## TG 17:1_17:1_17:1

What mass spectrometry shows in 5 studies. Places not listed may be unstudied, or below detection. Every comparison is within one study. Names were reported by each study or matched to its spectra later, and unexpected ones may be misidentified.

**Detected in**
A375 cells (Homo sapiens): 1 study
blood plasma (Homo sapiens): 1 study
brown adipose tissue (Mus musculus): 1 study
small intestine (Mus musculus): 1 study
lung (Mus musculus): 1 study
lung (Mus musculus with Mycobacterium tuberculosis): 1 study

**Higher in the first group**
blood plasma of adult human donors; Alport syndrome vs healthy control: 1.6× (n=20)
blood plasma of adult human donors; diabetic kidney disease vs healthy control: 1.7× (n=15)
primary human subcutaneous white preadipocytes expanded in culture and differentiated into adipocytes; 3 days after induction of differentiation vs preadipocytes: 4.8× (n=3)

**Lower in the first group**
lung of adult female BALB/c mice; 12 weeks after Mycobacterium tuberculosis infection vs uninfected: 1.8× (n=5)